Title: Protein YIPF (PF3D7_1472100) in Plasmodium falciparum [Q8IKB7]

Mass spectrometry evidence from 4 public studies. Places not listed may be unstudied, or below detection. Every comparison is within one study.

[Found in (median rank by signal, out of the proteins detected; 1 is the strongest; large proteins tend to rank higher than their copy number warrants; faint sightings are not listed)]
• gametocytes: no. 1500 of 4300 (1 study)
• cultured cells: no. 1900 of 3800 (2 studies, 1800 to 2000)
• asexual blood stage (Plasmodium falciparum with Homo sapiens): no. 3300 of 5900 (1 study)

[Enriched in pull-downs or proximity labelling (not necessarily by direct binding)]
• rapalog-induced miniTurbo recruitment to PfVAP vs no rapalog — streptavidin pull-downs from Plasmodium falciparum 3D7 blood-stage parasites expressing 2xFKBP-PfVAP and FRB-miniTurbo — 3.5× (n=3)